polybromo, Polybromo in Drosophila melanogaster

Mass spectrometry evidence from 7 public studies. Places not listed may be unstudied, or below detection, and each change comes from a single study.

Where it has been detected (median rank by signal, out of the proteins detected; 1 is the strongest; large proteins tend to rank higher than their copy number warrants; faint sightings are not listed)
S2R+ cells [rank 720 of 4200 (1 study)]
head [rank 2600 of 5800 (2 studies, 1900 to 3300)]
prepupa [rank 4400 of 6900 (1 study)]

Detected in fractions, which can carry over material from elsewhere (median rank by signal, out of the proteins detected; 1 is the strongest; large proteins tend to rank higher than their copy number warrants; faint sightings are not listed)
embryo, nuclear matrix [rank 87 of 1300 (1 study)]
embryo, nucleus [rank 510 of 3600 (1 study)]
Kc167 cells, nucleus [rank 700 of 3600 (1 study)]